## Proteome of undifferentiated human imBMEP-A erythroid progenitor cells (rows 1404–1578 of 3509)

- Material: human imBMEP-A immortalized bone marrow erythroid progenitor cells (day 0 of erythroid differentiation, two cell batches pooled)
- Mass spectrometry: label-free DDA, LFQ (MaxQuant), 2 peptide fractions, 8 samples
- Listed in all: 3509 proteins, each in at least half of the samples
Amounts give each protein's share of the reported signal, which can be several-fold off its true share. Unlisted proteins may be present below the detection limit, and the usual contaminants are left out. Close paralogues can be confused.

| Rank | Gene name | Protein name | Amount (ppm) | Found in |
| --- | --- | --- | --- | --- |
| 1404 | CCNDBP1 | Cyclin-D1-binding protein 1 | 97 | 6/8 |
| 1405 | SEC24C | Protein transport protein Sec24C | 96 | 8/8 |
| 1406 | COPB1 | Coatomer subunit beta | 96 | 8/8 |
| 1407 | SMIM1 | Small integral membrane protein 1 | 96 | 7/8 |
| 1408 | SPTBN1 | Spectrin beta chain, non-erythrocytic 1 | 96 | 8/8 |
| 1409 | WDR36 | WD repeat-containing protein 36 | 96 | 8/8 |
| 1410 | PACSIN2 | Protein kinase C and casein kinase substrate in neurons protein 2 | 96 | 8/8 |
| 1411 | RTF1 | RNA polymerase-associated protein RTF1 homolog | 95 | 8/8 |
| 1412 | HCCS | Holocytochrome c-type synthase | 95 | 8/8 |
| 1413 | SPRYD4 | SPRY domain-containing protein 4 | 95 | 8/8 |
| 1414 | TANGO2 | Transport and Golgi organization protein 2 homolog | 95 | 7/8 |
| 1415 | CPSF3 | Cleavage and polyadenylation specificity factor subunit 3 | 95 | 8/8 |
| 1416 | ACAD9 | Complex I assembly factor ACAD9, mitochondrial | 95 | 8/8 |
| 1417 | LANCL1 | Glutathione S-transferase LANCL1 | 95 | 8/8 |
| 1418 | AKR1A1 | Aldo-keto reductase family 1 member A1 | 95 | 8/8 |
| 1419 | ATP2B4 | Plasma membrane calcium-transporting ATPase 4 | 94 | 8/8 |
| 1420 | SMNDC1 | Survival of motor neuron-related-splicing factor 30 | 94 | 8/8 |
| 1421 | DDX42 | ATP-dependent RNA helicase DDX42 | 94 | 8/8 |
| 1422 | RPS6KA3 | Ribosomal protein S6 kinase alpha-3 | 94 | 5/8 |
| 1423 | RFC4 | Replication factor C subunit 4 | 94 | 8/8 |
| 1424 | SCAMP3 | Secretory carrier-associated membrane protein 3 | 94 | 8/8 |
| 1425 | GNL3L | Guanine nucleotide-binding protein-like 3-like protein | 94 | 6/8 |
| 1426 | SPAG9 | C-Jun-amino-terminal kinase-interacting protein 4 | 94 | 8/8 |
| 1427 | CTU2 | Cytoplasmic tRNA 2-thiolation protein 2 | 94 | 8/8 |
| 1428 | RBBP7 | Histone-binding protein RBBP7 | 93 | 7/8 |
| 1429 | NDUFV1 | NADH dehydrogenase [ubiquinone] flavoprotein 1, mitochondrial | 93 | 8/8 |
| 1430 | EIF2B3 | Translation initiation factor eIF2B subunit gamma | 93 | 8/8 |
| 1431 | SCML2 | Sex comb on midleg-like protein 2 | 93 | 8/8 |
| 1432 | NAE1 | NEDD8-activating enzyme E1 regulatory subunit | 93 | 8/8 |
| 1433 | IST1 | IST1 homolog | 93 | 8/8 |
| 1434 | PPIG | Peptidyl-prolyl cis-trans isomerase G | 93 | 8/8 |
| 1435 | IK | Protein Red | 93 | 8/8 |
| 1436 | PCYT2 | Ethanolamine-phosphate cytidylyltransferase | 92 | 8/8 |
| 1437 | MESD | LRP chaperone MESD | 92 | 8/8 |
| 1438 | THOC6 | THO complex subunit 6 | 92 | 8/8 |
| 1439 | SQSTM1 | Sequestosome-1 | 92 | 8/8 |
| 1440 | DNAJB2 | DnaJ homolog subfamily B member 2 | 92 | 8/8 |
| 1441 | RAB18 | Ras-related protein Rab-18 | 92 | 8/8 |
| 1442 | PARN | Poly(A)-specific ribonuclease PARN | 92 | 8/8 |
| 1443 | IPO9 | Importin-9 | 92 | 8/8 |
| 1444 | TIMM13 | Mitochondrial import inner membrane translocase subunit Tim13 | 92 | 8/8 |
| 1445 | MRPL1 | Large ribosomal subunit protein uL1m | 92 | 8/8 |
| 1446 | CLYBL | Citramalyl-CoA lyase, mitochondrial | 92 | 7/8 |
| 1447 | NRDC | Nardilysin | 91 | 8/8 |
| 1448 | GCA | Grancalcin | 91 | 7/8 |
| 1449 | GMDS | GDP-mannose 4,6 dehydratase | 91 | 8/8 |
| 1450 | EEA1 | Early endosome antigen 1 | 91 | 8/8 |
| 1451 | CKAP5 | Cytoskeleton-associated protein 5 | 91 | 8/8 |
| 1452 | DUS3L | tRNA-dihydrouridine(47) synthase [NAD(P)(+)]-like | 91 | 8/8 |
| 1453 | TRMT61A | tRNA (adenine(58)-N(1))-methyltransferase catalytic subunit TRMT61A | 91 | 8/8 |
| 1454 | MPDU1 | Mannose-P-dolichol utilization defect 1 protein | 91 | 8/8 |
| 1455 | HSPA14 | Heat shock 70 kDa protein 14 | 91 | 8/8 |
| 1456 | KPNA6 | Importin subunit alpha-7 | 91 | 8/8 |
| 1457 | FAF1 | FAS-associated factor 1 | 90 | 8/8 |
| 1458 | RBX1 | E3 ubiquitin-protein ligase RBX1 | 90 | 8/8 |
| 1459 | FAM3C | Protein FAM3C | 90 | 8/8 |
| 1460 | NUMA1 | Nuclear mitotic apparatus protein 1 | 90 | 8/8 |
| 1461 | CDC73 | Parafibromin | 90 | 8/8 |
| 1462 | AK1 | Adenylate kinase isoenzyme 1 | 90 | 8/8 |
| 1463 | ALAD | Delta-aminolevulinic acid dehydratase | 90 | 8/8 |
| 1464 | THNSL1 | Threonine synthase-like 1 | 90 | 8/8 |
| 1465 | PAPOLA | Poly(A) polymerase alpha | 90 | 8/8 |
| 1466 | NDUFS4 | NADH dehydrogenase [ubiquinone] iron-sulfur protein 4, mitochondrial | 90 | 8/8 |
| 1467 | RFESD | Rieske domain-containing protein | 89 | 8/8 |
| 1468 | SKIC8 | Superkiller complex protein 8 | 89 | 8/8 |
| 1469 | GBE1 | 1,4-alpha-glucan-branching enzyme | 89 | 8/8 |
| 1470 | ADSS2 | Adenylosuccinate synthetase isozyme 2 | 89 | 8/8 |
| 1471 | NEK9 | Serine/threonine-protein kinase Nek9 | 89 | 8/8 |
| 1472 | REEP5 | Receptor expression-enhancing protein 5 | 89 | 8/8 |
| 1473 | TMOD3 | Tropomodulin-3 | 89 | 8/8 |
| 1474 | NSDHL | Sterol-4-alpha-carboxylate 3-dehydrogenase, decarboxylating | 88 | 8/8 |
| 1475 | YME1L1 | ATP-dependent zinc metalloprotease YME1L1 | 88 | 8/8 |
| 1476 | NIT1 | Deaminated glutathione amidase | 88 | 8/8 |
| 1477 | PPP2R1B | Serine/threonine-protein phosphatase 2A 65 kDa regulatory subunit A beta isoform | 88 | 8/8 |
| 1478 | ARHGAP1 | Rho GTPase-activating protein 1 | 88 | 8/8 |
| 1479 | SMARCE1 | SWI/SNF-related matrix-associated actin-dependent regulator of chromatin subfamily E member 1 | 88 | 8/8 |
| 1480 | PPP1R14B | Protein phosphatase 1 regulatory subunit 14B | 88 | 8/8 |
| 1481 | TRIR | Telomerase RNA component interacting RNase | 88 | 8/8 |
| 1482 | NXF1 | Nuclear RNA export factor 1 | 88 | 8/8 |
| 1483 | ITGB1 | Integrin beta-1 | 88 | 8/8 |
| 1484 | VPS52 | Vacuolar protein sorting-associated protein 52 homolog | 88 | 8/8 |
| 1485 | FRG1 | Protein FRG1 | 88 | 8/8 |
| 1486 | PGRMC2 | Membrane-associated progesterone receptor component 2 | 87 | 8/8 |
| 1487 | STX7 | Syntaxin-7 | 87 | 8/8 |
| 1488 | AAAS | Aladin | 87 | 8/8 |
| 1489 | AP2S1 | AP-2 complex subunit sigma | 87 | 8/8 |
| 1490 | FKBP2 | Peptidyl-prolyl cis-trans isomerase FKBP2 | 87 | 8/8 |
| 1491 | PTPN11 | Tyrosine-protein phosphatase non-receptor type 11 | 87 | 8/8 |
| 1492 | NUP88 | Nuclear pore complex protein Nup88 | 87 | 8/8 |
| 1493 | CHTOP | Chromatin target of PRMT1 protein | 87 | 8/8 |
| 1494 | VAMP3 | Vesicle-associated membrane protein 3 | 87 | 8/8 |
| 1495 | RIOK1 | Serine/threonine-protein kinase RIO1 | 87 | 8/8 |
| 1496 | SLC43A3 | Equilibrative nucleobase transporter 1 | 87 | 8/8 |
| 1497 | DNAAF10 | Dynein axonemal assembly factor 10 | 86 | 8/8 |
| 1498 | HSPBP1 | Hsp70-binding protein 1 | 86 | 8/8 |
| 1499 | SEC23B | Protein transport protein Sec23B | 86 | 8/8 |
| 1500 | HAT1 | Histone acetyltransferase type B catalytic subunit | 86 | 8/8 |
| 1501 | RRP1B | Ribosomal RNA processing protein 1 homolog B | 86 | 8/8 |
| 1502 | AATF | Protein AATF | 86 | 8/8 |
| 1503 | NUP85 | Nuclear pore complex protein Nup85 | 86 | 8/8 |
| 1504 | QNG1 | Queuosine 5'-phosphate N-glycosylase/hydrolase | 86 | 8/8 |
| 1505 | HMGN2 | Non-histone chromosomal protein HMG-17 | 86 | 6/8 |
| 1506 | HACD3 | Very-long-chain (3R)-3-hydroxyacyl-CoA dehydratase 3 | 86 | 8/8 |
| 1507 | MRPS28 | Small ribosomal subunit protein bS1m | 86 | 8/8 |
| 1508 | MEPCE | 7SK snRNA methylphosphate capping enzyme | 86 | 8/8 |
| 1509 | XRCC1 | DNA repair protein XRCC1 | 86 | 8/8 |
| 1510 | PRDX3 | Thioredoxin-dependent peroxide reductase, mitochondrial | 86 | 8/8 |
| 1511 | TPP2 | Tripeptidyl-peptidase 2 | 85 | 8/8 |
| 1512 | NDUFS5 | NADH dehydrogenase [ubiquinone] iron-sulfur protein 5 | 85 | 7/8 |
| 1513 | ZFR | Zinc finger RNA-binding protein | 85 | 8/8 |
| 1514 | TIPRL | TIP41-like protein | 85 | 8/8 |
| 1515 | POLE3 | DNA polymerase epsilon subunit 3 | 85 | 8/8 |
| 1516 | RBM28 | RNA-binding protein 28 | 85 | 8/8 |
| 1517 | OARD1 | ADP-ribose glycohydrolase OARD1 | 85 | 8/8 |
| 1518 | UBE3C | Ubiquitin-protein ligase E3C | 85 | 8/8 |
| 1519 | IDH3B | Isocitrate dehydrogenase [NAD] subunit beta, mitochondrial | 84 | 8/8 |
| 1520 | SSR1 | Translocon-associated protein subunit alpha | 84 | 8/8 |
| 1521 | AKR7A2 | Aflatoxin B1 aldehyde reductase member 2 | 84 | 8/8 |
| 1522 | EXOSC6 | Exosome complex component MTR3 | 84 | 8/8 |
| 1523 | UTP14A | U3 small nucleolar RNA-associated protein 14 homolog A | 84 | 8/8 |
| 1524 | ACSS1 | Acetyl-coenzyme A synthetase 2-like, mitochondrial | 84 | 8/8 |
| 1525 | LLPH | Protein LLP homolog | 84 | 8/8 |
| 1526 | YKT6 | Synaptobrevin homolog YKT6 | 84 | 8/8 |
| 1527 | MRPL39 | Large ribosomal subunit protein mL39 | 84 | 8/8 |
| 1528 | PALS2 | Protein PALS2 | 84 | 8/8 |
| 1529 | NAA25 | N-alpha-acetyltransferase 25, NatB auxiliary subunit | 83 | 7/8 |
| 1530 | WDR5 | WD repeat-containing protein 5 | 83 | 8/8 |
| 1531 | RAMAC/RAMACL | RNA guanine-N7 methyltransferase activating subunit | 83 | 7/8 |
| 1532 | HMGN4 | High mobility group nucleosome-binding domain-containing protein 4 | 83 | 6/8 |
| 1533 | PFKL | ATP-dependent 6-phosphofructokinase, liver type | 83 | 8/8 |
| 1534 | EXOSC9 | Exosome complex component RRP45 | 83 | 8/8 |
| 1535 | DPH6 | Diphthine--ammonia ligase | 83 | 8/8 |
| 1536 | FERMT3 | Fermitin family homolog 3 | 82 | 8/8 |
| 1537 | NUP160 | Nuclear pore complex protein Nup160 | 82 | 8/8 |
| 1538 | ATP6V1C1 | V-type proton ATPase subunit C 1 | 82 | 8/8 |
| 1539 | NDUFA6 | NADH dehydrogenase [ubiquinone] 1 alpha subcomplex subunit 6 | 82 | 8/8 |
| 1540 | LIN7C | Protein lin-7 homolog C | 82 | 8/8 |
| 1541 | RBM22 | Pre-mRNA-splicing factor RBM22 | 82 | 8/8 |
| 1542 | PDCD6 | Programmed cell death protein 6 | 82 | 8/8 |
| 1543 | NIPSNAP2 | Protein NipSnap homolog 2 | 82 | 7/8 |
| 1544 | FAM114A2 | Protein FAM114A2 | 81 | 8/8 |
| 1545 | IPO11 | Importin-11 | 81 | 8/8 |
| 1546 | MAVS | Mitochondrial antiviral-signaling protein | 81 | 8/8 |
| 1547 | HBQ1 | Hemoglobin subunit theta-1 | 81 | 8/8 |
| 1548 | ARIH1 | E3 ubiquitin-protein ligase ARIH1 | 81 | 8/8 |
| 1549 | HECTD4 | Probable E3 ubiquitin-protein ligase HECTD4 | 81 | 8/8 |
| 1550 | MRPL47 | Large ribosomal subunit protein uL29m | 81 | 8/8 |
| 1551 | PYM1 | Partner of Y14 and mago | 81 | 8/8 |
| 1552 | DNAJB6 | DnaJ homolog subfamily B member 6 | 81 | 8/8 |
| 1553 | ARFGAP1 | ADP-ribosylation factor GTPase-activating protein 1 | 81 | 8/8 |
| 1554 | PSME1 | Proteasome activator complex subunit 1 | 81 | 8/8 |
| 1555 | CLPB | Mitochondrial disaggregase | 81 | 8/8 |
| 1556 | CPT1A | Carnitine O-palmitoyltransferase 1, liver isoform | 80 | 8/8 |
| 1557 | SMARCA4 | SWI/SNF-related matrix-associated actin-dependent regulator of chromatin subfamily A member 4 | 80 | 8/8 |
| 1558 | NDUFB4 | NADH dehydrogenase [ubiquinone] 1 beta subcomplex subunit 4 | 80 | 8/8 |
| 1559 | EXOSC2 | Exosome complex component RRP4 | 80 | 8/8 |
| 1560 | KIAA1143 | Uncharacterized protein KIAA1143 | 80 | 8/8 |
| 1561 | GPX4 | Phospholipid hydroperoxide glutathione peroxidase GPX4 | 80 | 8/8 |
| 1562 | LSM12 | Protein LSM12 | 80 | 8/8 |
| 1563 | SPCS2 | Signal peptidase complex subunit 2 | 79 | 7/8 |
| 1564 | DIMT1 | Dimethyladenosine transferase | 79 | 8/8 |
| 1565 | MPST | 3-mercaptopyruvate sulfurtransferase | 79 | 8/8 |
| 1566 | TXLNG | Gamma-taxilin | 79 | 8/8 |
| 1567 | TBL2 | Transducin beta-like protein 2 | 79 | 8/8 |
| 1568 | MRPL20 | Large ribosomal subunit protein bL20m | 79 | 8/8 |
| 1569 | OCIAD1 | OCIA domain-containing protein 1 | 79 | 8/8 |
| 1570 | ATPAF2 | ATP synthase mitochondrial F1 complex assembly factor 2 | 79 | 8/8 |
| 1571 | SPAG7 | Sperm-associated antigen 7 | 79 | 8/8 |
| 1572 | PRPF6 | Pre-mRNA-processing factor 6 | 79 | 8/8 |
| 1573 | UBA6 | Ubiquitin-like modifier-activating enzyme 6 | 79 | 8/8 |
| 1574 | CTU1 | Cytoplasmic tRNA 2-thiolation protein 1 | 79 | 8/8 |
| 1575 | NHERF1 | Na(+)/H(+) exchange regulatory cofactor NHE-RF1 | 78 | 8/8 |
| 1576 | PRPF4 | U4/U6 small nuclear ribonucleoprotein Prp4 | 78 | 8/8 |
| 1577 | NDUFA10 | NADH dehydrogenase [ubiquinone] 1 alpha subcomplex subunit 10, mitochondrial | 78 | 8/8 |
| 1578 | CDK2 | Cyclin-dependent kinase 2 | 78 | 8/8 |